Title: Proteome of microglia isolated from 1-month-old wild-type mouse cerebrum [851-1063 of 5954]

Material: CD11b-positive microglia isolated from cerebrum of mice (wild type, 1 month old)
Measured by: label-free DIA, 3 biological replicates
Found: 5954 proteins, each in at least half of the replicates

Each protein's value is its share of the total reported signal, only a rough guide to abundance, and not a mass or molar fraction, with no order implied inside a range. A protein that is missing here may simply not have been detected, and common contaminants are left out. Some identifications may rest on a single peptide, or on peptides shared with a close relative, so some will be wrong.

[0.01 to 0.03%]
Acadl
Acap2
Acp1
Adam23
Adrm1
Ak2
Akr1b7
Ankrd44
Ap3b1
Apeh
Api5
Arcn1
Arhgap1
Arhgap45
Arhgef1
Arl6ip5
Arsa
Atp1a3
Atp5pb
Atp6v0a1
Atp6v1c1
Atp6v1e1
Atp6v1g1
Bax
Baz1b
Cab39
Calu
Casp1
Casp8
Cbx1
Ccdc30
Cd2ap
Celf2
Chmp4b
Cmtm6
Cnpy3
Commd10
Cops3
Cops4
Coro1c
Cpne1
Cpq
Csad
Ctnnb1
Ctps2
Ctsa
Ctsf
Cx3cl1
Dad1
Dctn3
Ddx3x
Ddx6
Dennd10
Dhrs1
Dhx15
Dynlrb1
Ebp
Ecscr
Eif2s2
Eif2s3y
Eif3a
Eif3d
Eif4a3
Eif4h
Eif5
Eprs1
Erap1
Etf1
Fh
Fkbp1a
Fkbp4
Fmnl3
Fnbp1
Fyb1
Gars1
Gatm
Gmpr
Gnl1
Gpm6a
Gpr34
Gsdmd
Gspt1
H2-D1
Hdac1
Hdlbp
Hnrnpdl
Hnrnph2
Hsd17b12
Hyou1
Immt
Ivd
Lamp2
Lasp1
Lbr
Lpcat3
Luc7l2
Lypla1
Lypla2
Manf
Marf1
Mcts1
Mogs
Mrc1
mt-Nd3
Mtch2
Mthfd1
Mvp
Myl1
Myl12b
Nampt
Ndufb10
Ndufb11
Ndufb9
Ndufs4
Nefm
Npepl1
Npepps
Nsfl1c
Nucb1
Nudc
Nudt21
Numb
Ola1
Ostc
Ostf1
Padi2
Pafah1b2
Pcca
Pck2
Pdcd10
Pfdn2
Pgm1
Pgm2
Pgp
Pgrmc1
Pik3r1
Pitpna
Pkn1
Ppm1f
Ppp1cb
Ppp1r9b
Ppp2r2a
Prex1
Prkacb
Prpf19
Psmb9
Psmc4
Psmc6
Psmd12
Psmd8
Ptprc
Puf60
Pura
Purb
Rab10
Ranbp1
Ranbp2
Rars1
Rassf2
Rnaset2
Rock2
Rpl10
Rpl30
Rpl32
Rpl34
Rps7
Rtcb
RTRAF
Ruvbl1
S100a13
S100a4
Sacm1l
Sarnp
Sbds
Scamp1
Sdhc
Septin5
Setd3
Sgpl1
Sh3gl1
Snx1
Snx27
Sod2
Srp54
Ssr4
Stat1
Stk10
Stk4
Syngr2
Sypl1
Tagln2
Tcea1
Tf
Tjp1
Tmx3
Tor1aip1
Tra2b
Trappc3
Trim23
Ttll13
Txndc17
Ube2k
Ugp2
Usp14
Usp9x
Vac14
Vcl
Vps25
Vrk1
Vsir
Wnk1
Xpo1
Znf706